Adss, Adenylosuccinate synthetase isozyme 2, Cricetulus griseus

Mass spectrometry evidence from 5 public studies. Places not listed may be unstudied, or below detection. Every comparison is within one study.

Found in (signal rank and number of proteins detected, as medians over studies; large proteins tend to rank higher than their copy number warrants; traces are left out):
V79 cells; #340 of 2200 (1 study)
CHO cells; #270 of 1100 (1 study)
CHO-K1 cells; #450 of 910 (3 studies, 220 to 490)